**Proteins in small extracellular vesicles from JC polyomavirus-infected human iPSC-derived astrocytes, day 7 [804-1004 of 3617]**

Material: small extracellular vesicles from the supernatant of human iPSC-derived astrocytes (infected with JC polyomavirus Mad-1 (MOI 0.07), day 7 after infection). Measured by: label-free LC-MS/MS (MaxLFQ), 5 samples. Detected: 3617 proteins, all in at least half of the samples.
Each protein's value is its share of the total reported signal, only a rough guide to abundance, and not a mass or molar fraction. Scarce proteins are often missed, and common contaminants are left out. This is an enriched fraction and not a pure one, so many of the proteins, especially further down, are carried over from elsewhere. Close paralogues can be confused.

  FSTL1 (Follistatin-related protein 1) [Q12841]: 140 ppm
  PLD3 (5'-3' exonuclease PLD3) [Q8IV08]: 140 ppm
  C12orf57 (Protein C10) [Q99622]: 140 ppm
  CDCP1 (CUB domain-containing protein 1) [Q9H5V8]: 140 ppm
  MMP15 (Matrix metalloproteinase-15) [P51511]: 140 ppm
  SNRPD3 (Small nuclear ribonucleoprotein Sm D3) [P62318]: 140 ppm
  TARS1 (Threonine--tRNA ligase 1, cytoplasmic) [P26639]: 140 ppm
  SUB1 (Activated RNA polymerase II transcriptional coactivator p15) [P53999]: 140 ppm
  HNRNPUL2 (Heterogeneous nuclear ribonucleoprotein U-like protein 2) [Q1KMD3]: 140 ppm
  ESYT2 (Extended synaptotagmin-2) [A0FGR8]: 140 ppm
  HMGCS1 (Hydroxymethylglutaryl-CoA synthase, cytoplasmic) [Q01581]: 140 ppm
  CTSC (Dipeptidyl peptidase 1) [P53634]: 140 ppm
  COPB1 (Coatomer subunit beta) [P53618]: 140 ppm
  GALNT2 (Polypeptide N-acetylgalactosaminyltransferase 2) [Q10471]: 140 ppm
  NCAM2 (Neural cell adhesion molecule 2) [O15394]: 140 ppm
  TOP2A (DNA topoisomerase 2-alpha) [P11388]: 140 ppm
  PIN1 (Peptidyl-prolyl cis-trans isomerase NIMA-interacting 1) [Q13526]: 140 ppm
  PSMD4 (26S proteasome non-ATPase regulatory subunit 4) [P55036]: 140 ppm
  SEC22B (Vesicle-trafficking protein SEC22b) [O75396]: 140 ppm
  RUVBL2 (RuvB-like 2) [Q9Y230]: 140 ppm
  FAM171A2 (Protein FAM171A2) [A8MVW0]: 140 ppm
  CORO1B (Coronin-1B) [Q9BR76]: 140 ppm
  PFDN2 (Prefoldin subunit 2) [Q9UHV9]: 140 ppm
  GNA11 (Guanine nucleotide-binding protein subunit alpha-11) [P29992]: 140 ppm
  SET (Protein SET) [Q01105]: 140 ppm
  STK24 (Serine/threonine-protein kinase 24) [Q9Y6E0]: 140 ppm
  CPNE2 (Copine-2) [Q96FN4]: 130 ppm
  ATP5F1A (ATP synthase F(1) complex subunit alpha, mitochondrial) [P25705]: 130 ppm
  VAPA (Vesicle-associated membrane protein-associated protein A) [Q9P0L0]: 130 ppm
  SNX6 (Sorting nexin-6) [Q9UNH7]: 130 ppm
  PLXNA3 (Plexin-A3) [P51805]: 130 ppm
  VAMP3 (Vesicle-associated membrane protein 3) [Q15836]: 130 ppm
  EIF3C/EIF3CL (Eukaryotic translation initiation factor 3 subunit C) [Q99613]: 130 ppm
  PAFAH1B3 (Platelet-activating factor acetylhydrolase IB subunit alpha1) [Q15102]: 130 ppm
  ARPC4 (Actin-related protein 2/3 complex subunit 4) [P59998]: 130 ppm
  MVB12B (Multivesicular body subunit 12B) [Q9H7P6]: 130 ppm
  APOE (Apolipoprotein E) [P02649]: 130 ppm
  LAMTOR1 (Ragulator complex protein LAMTOR1) [Q6IAA8]: 130 ppm
  ACP2 (Lysosomal acid phosphatase) [P11117]: 130 ppm
  CHMP2A (Charged multivesicular body protein 2a) [O43633]: 130 ppm
  SH3BGRL (Adapter SH3BGRL) [O75368]: 130 ppm
  HNRNPA3 (Heterogeneous nuclear ribonucleoprotein A3) [P51991]: 130 ppm
  EIF6 (Eukaryotic translation initiation factor 6) [P56537]: 130 ppm
  NONO (Non-POU domain-containing octamer-binding protein) [Q15233]: 130 ppm
  PAK2 (Serine/threonine-protein kinase PAK 2) [Q13177]: 130 ppm
  SERPINE1 (Plasminogen activator inhibitor 1) [P05121]: 130 ppm
  NUDC (Nuclear migration protein nudC) [Q9Y266]: 130 ppm
  HNRNPR (Heterogeneous nuclear ribonucleoprotein R) [O43390]: 130 ppm
  PSMB6 (Proteasome subunit beta type-6) [P28072]: 130 ppm
  TMED10 (Transmembrane emp24 domain-containing protein 10) [P49755]: 130 ppm
  GNG2 (Guanine nucleotide-binding protein G(I)/G(S)/G(O) subunit gamma-2) [P59768]: 130 ppm
  PTPN11 (Tyrosine-protein phosphatase non-receptor type 11) [Q06124]: 130 ppm
  PFKM (ATP-dependent 6-phosphofructokinase, muscle type) [P08237]: 130 ppm
  GJA1 (Gap junction alpha-1 protein) [P17302]: 130 ppm
  NAPA (Alpha-soluble NSF attachment protein) [P54920]: 130 ppm
  COL18A1 (Collagen alpha-1(XVIII) chain) [P39060]: 130 ppm
  APEH (Acylamino-acid-releasing enzyme) [P13798]: 130 ppm
  CAPN1 (Calpain-1 catalytic subunit) [P07384]: 130 ppm
  PPP1R12A (Protein phosphatase 1 regulatory subunit 12A) [O14974]: 130 ppm
  NUDT5 (ADP-sugar pyrophosphatase) [Q9UKK9]: 120 ppm
  ATP6V1D (V-type proton ATPase subunit D) [Q9Y5K8]: 120 ppm
  CYRIB (CYFIP-related Rac1 interactor B) [Q9NUQ9]: 120 ppm
  ERP44 (Endoplasmic reticulum resident protein 44) [Q9BS26]: 120 ppm
  SSB (Lupus La protein) [P05455]: 120 ppm
  GJC1 (Gap junction gamma-1 protein) [P36383]: 120 ppm
  SEC31A (Protein transport protein Sec31A) [O94979]: 120 ppm
  VPS28 (Vacuolar protein sorting-associated protein 28 homolog) [Q9UK41]: 120 ppm
  FBN1 (Fibrillin-1) [P35555]: 120 ppm
  H2AZ2/H2AZ1 (Histone H2A.V) [Q71UI9]: 120 ppm
  PSMD6 (26S proteasome non-ATPase regulatory subunit 6) [Q15008]: 120 ppm
  ARL6IP5 (PRA1 family protein 3) [O75915]: 120 ppm
  IPO5 (Importin-5) [O00410]: 120 ppm
  RPL36AL (Ribosomal protein eL42-like) [Q969Q0]: 120 ppm, seen in 4 of 5
  PVR (Poliovirus receptor) [P15151]: 120 ppm
  SHMT2 (Serine hydroxymethyltransferase, mitochondrial) [P34897]: 120 ppm
  EIF2S2 (Eukaryotic translation initiation factor 2 subunit 2) [P20042]: 120 ppm
  PLXNB3 (Plexin-B3) [Q9ULL4]: 120 ppm
  SNX1 (Sorting nexin-1) [Q13596]: 120 ppm
  EIF4G1 (Eukaryotic translation initiation factor 4 gamma 1) [Q04637]: 120 ppm
  SDK1 (Protein sidekick-1) [Q7Z5N4]: 120 ppm
  NLGN4X (Neuroligin-4, X-linked) [Q8N0W4]: 120 ppm
  MVB12A (Multivesicular body subunit 12A) [Q96EY5]: 120 ppm
  SFPQ (Splicing factor, proline- and glutamine-rich) [P23246]: 120 ppm
  CHMP1A (Charged multivesicular body protein 1a) [Q9HD42]: 120 ppm
  TALDO1 (Transaldolase) [P37837]: 120 ppm
  TUFM (Elongation factor Tu, mitochondrial) [P49411]: 120 ppm
  DPP3 (Dipeptidyl peptidase 3) [Q9NY33]: 120 ppm
  BMP1 (Bone morphogenetic protein 1) [P13497]: 120 ppm
  CDH13 (Cadherin-13) [P55290]: 120 ppm
  TP53I3 (Quinone oxidoreductase PIG3) [Q53FA7]: 120 ppm
  TOLLIP (Toll-interacting protein) [Q9H0E2]: 120 ppm
  SCAMP3 (Secretory carrier-associated membrane protein 3) [O14828]: 120 ppm
  AK2 (Adenylate kinase 2, mitochondrial) [P54819]: 120 ppm
  RSU1 (Ras suppressor protein 1) [Q15404]: 120 ppm
  ARCN1 (Coatomer subunit delta) [P48444]: 120 ppm
  COTL1 (Coactosin-like protein) [Q14019]: 120 ppm
  ARPC2 (Actin-related protein 2/3 complex subunit 2) [O15144]: 120 ppm
  SEC13 (Protein SEC13 homolog) [P55735]: 120 ppm
  DDX3X (ATP-dependent RNA helicase DDX3X) [O00571]: 120 ppm
  PLXNA2 (Plexin-A2) [O75051]: 120 ppm
  PHLDB1 (Pleckstrin homology-like domain family B member 1) [Q86UU1]: 110 ppm
  PFDN1 (Prefoldin subunit 1) [O60925]: 110 ppm
  UBTD1 (Ubiquitin domain-containing protein 1) [Q9HAC8]: 110 ppm
  GPM6A (Neuronal membrane glycoprotein M6-a) [P51674]: 110 ppm
  DDX39B (Spliceosome RNA helicase DDX39B) [Q13838]: 110 ppm
  STUB1 (E3 ubiquitin-protein ligase CHIP) [Q9UNE7]: 110 ppm
  UBE2V2 (Ubiquitin-conjugating enzyme E2 variant 2) [Q15819]: 110 ppm
  ARPC1B (Actin-related protein 2/3 complex subunit 1B) [O15143]: 110 ppm
  ABCF1 (ATP-binding cassette sub-family F member 1) [Q8NE71]: 110 ppm
  SULF2 (Extracellular sulfatase Sulf-2) [Q8IWU5]: 110 ppm
  EIF5 (Eukaryotic translation initiation factor 5) [P55010]: 110 ppm
  GLOD4 (Glyoxalase domain-containing protein 4) [Q9HC38]: 110 ppm
  PDGFRB (Platelet-derived growth factor receptor beta) [P09619]: 110 ppm
  PITPNB (Phosphatidylinositol transfer protein beta isoform) [P48739]: 110 ppm
  HEG1 (Protein HEG homolog 1) [Q9ULI3]: 110 ppm
  RAB18 (Ras-related protein Rab-18) [Q9NP72]: 110 ppm
  PXDN (Peroxidasin homolog) [Q92626]: 110 ppm
  ANXA3 (Annexin A3) [P12429]: 110 ppm
  HMOX2 (Heme oxygenase 2) [P30519]: 110 ppm
  PLOD1 (Procollagen-lysine,2-oxoglutarate 5-dioxygenase 1) [Q02809]: 110 ppm
  ATP6V1G1 (V-type proton ATPase subunit G 1) [O75348]: 110 ppm
  RAB6B (Ras-related protein Rab-6B) [Q9NRW1]: 110 ppm
  BCAT1 (Branched-chain-amino-acid aminotransferase, cytosolic) [P54687]: 110 ppm
  DYNC1LI2 (Cytoplasmic dynein 1 light intermediate chain 2) [O43237]: 110 ppm
  INS/INS-IGF2 (Insulin) [P01308]: 110 ppm, seen in 4 of 5
  AP3D1 (AP-3 complex subunit delta-1) [O14617]: 110 ppm
  PTBP1 (Polypyrimidine tract-binding protein 1) [P26599]: 110 ppm
  DMD (Dystrophin) [P11532]: 110 ppm
  YKT6 (Synaptobrevin homolog YKT6) [O15498]: 110 ppm
  CSNK2A1/CSNK2A3 (Casein kinase II subunit alpha) [P68400]: 110 ppm
  LOXL2 (Lysyl oxidase homolog 2) [Q9Y4K0]: 110 ppm
  FARSA (Phenylalanine--tRNA ligase alpha subunit) [Q9Y285]: 110 ppm
  SGTA (Small glutamine-rich tetratricopeptide repeat-containing protein alpha) [O43765]: 110 ppm
  RANGAP1 (Ran GTPase-activating protein 1) [P46060]: 110 ppm
  FLII (Protein flightless-1 homolog) [Q13045]: 110 ppm
  SERPINB6 (Serpin B6) [P35237]: 110 ppm
  SRP14 (Signal recognition particle 14 kDa protein) [P37108]: 110 ppm
  PDLIM5 (PDZ and LIM domain protein 5) [Q96HC4]: 110 ppm
  CACYBP (Calcyclin-binding protein) [Q9HB71]: 110 ppm
  PLSCR3 (Phospholipid scramblase 3) [Q9NRY6]: 110 ppm
  RTRAF (RNA transcription, translation and transport factor protein) [Q9Y224]: 110 ppm
  GPM6B (Neuronal membrane glycoprotein M6-b) [Q13491]: 110 ppm
  EFTUD2 (116 kDa U5 small nuclear ribonucleoprotein component) [Q15029]: 110 ppm
  FXR1 (RNA-binding protein FXR1) [P51114]: 110 ppm
  USP14 (Ubiquitin carboxyl-terminal hydrolase 14) [P54578]: 110 ppm
  AP2A2 (AP-2 complex subunit alpha-2) [O94973]: 110 ppm
  MPZL1 (Myelin protein zero-like protein 1) [O95297]: 110 ppm
  PEF1 (Peflin) [Q9UBV8]: 110 ppm
  SLC39A6 (Zinc transporter ZIP6) [Q13433]: 110 ppm
  PDCD5 (Programmed cell death protein 5) [O14737]: 100 ppm
  JUP (Junction plakoglobin) [P14923]: 100 ppm
  MYLK (Myosin light chain kinase, smooth muscle) [Q15746]: 100 ppm
  SRP9 (Signal recognition particle 9 kDa protein) [P49458]: 100 ppm
  CAPN5 (Calpain-5) [O15484]: 100 ppm
  MTAP (S-methyl-5'-thioadenosine phosphorylase) [Q13126]: 100 ppm
  RGS12 (Regulator of G-protein signaling 12) [O14924]: 100 ppm
  PSMB1 (Proteasome subunit beta type-1) [P20618]: 100 ppm
  PFDN6 (Prefoldin subunit 6) [O15212]: 100 ppm
  LIX1L (LIX1-like protein) [Q8IVB5]: 100 ppm
  LDLR (Low-density lipoprotein receptor) [P01130]: 100 ppm
  STAM (Signal transducing adapter molecule 1) [Q92783]: 100 ppm
  ATP6V1H (V-type proton ATPase subunit H) [Q9UI12]: 100 ppm
  USO1 (General vesicular transport factor p115) [O60763]: 100 ppm
  VPS35 (Vacuolar protein sorting-associated protein 35) [Q96QK1]: 100 ppm
  CARS1 (Cysteine--tRNA ligase, cytoplasmic) [P49589]: 100 ppm
  SBDS (Ribosome maturation protein SBDS) [Q9Y3A5]: 100 ppm
  DST (Dystonin) [Q03001]: 100 ppm
  G3BP1 (Ras GTPase-activating protein-binding protein 1) [Q13283]: 100 ppm
  SORT1 (Sortilin) [Q99523]: 100 ppm
  RAB23 (Ras-related protein Rab-23) [Q9ULC3]: 100 ppm
  LRPAP1 (Alpha-2-macroglobulin receptor-associated protein) [P30533]: 100 ppm
  DDR1 (Epithelial discoidin domain-containing receptor 1) [Q08345]: 100 ppm
  SNTB2 (Beta-2-syntrophin) [Q13425]: 100 ppm
  NOTCH2 (Neurogenic locus notch homolog protein 2) [Q04721]: 99 ppm
  SNRNP70 (U1 small nuclear ribonucleoprotein 70 kDa) [P08621]: 98 ppm
  RPN2 (Dolichyl-diphosphooligosaccharide--protein glycosyltransferase subunit 2) [P04844]: 98 ppm
  ADAM12 (Disintegrin and metalloproteinase domain-containing protein 12) [O43184]: 98 ppm
  HNRNPL (Heterogeneous nuclear ribonucleoprotein L) [P14866]: 98 ppm
  PSMB5 (Proteasome subunit beta type-5) [P28074]: 98 ppm
  CHMP3 (Charged multivesicular body protein 3) [Q9Y3E7]: 98 ppm
  BOLA2 (BolA-like protein 2) [Q9H3K6]: 98 ppm
  UFM1 (Ubiquitin-fold modifier 1) [P61960]: 97 ppm
  MPST (3-mercaptopyruvate sulfurtransferase) [P25325]: 97 ppm
  RACK1 (Small ribosomal subunit protein RACK1) [P63244]: 97 ppm
  PDCD6 (Programmed cell death protein 6) [O75340]: 97 ppm
  RAP1GDS1 (Rap1 GTPase-GDP dissociation stimulator 1) [P52306]: 97 ppm
  LIMA1 (LIM domain and actin-binding protein 1) [Q9UHB6]: 97 ppm
  SNRPE (Small nuclear ribonucleoprotein E) [P62304]: 97 ppm
  RAP2B (Ras-related protein Rap-2b) [P61225]: 97 ppm
  SDF4 (45 kDa calcium-binding protein) [Q9BRK5]: 97 ppm
  SLC2A1 (Solute carrier family 2, facilitated glucose transporter member 1) [P11166]: 97 ppm
  HPRT1 (Hypoxanthine-guanine phosphoribosyltransferase) [P00492]: 97 ppm
  RALY (RNA-binding protein Raly) [Q9UKM9]: 97 ppm
  CSDE1 (Cold shock domain-containing protein E1) [O75534]: 97 ppm
  APRT (Adenine phosphoribosyltransferase) [P07741]: 96 ppm
  SPATS2L (SPATS2-like protein) [Q9NUQ6]: 96 ppm
  VPS4B (Vacuolar protein sorting-associated protein 4B) [O75351]: 96 ppm
  PFKL (ATP-dependent 6-phosphofructokinase, liver type) [P17858]: 96 ppm
  GNAI1 (Guanine nucleotide-binding protein G(i) subunit alpha-1) [P63096]: 96 ppm
  PTMS (Parathymosin) [P20962]: 95 ppm
  GRHPR (Glyoxylate reductase/hydroxypyruvate reductase) [Q9UBQ7]: 95 ppm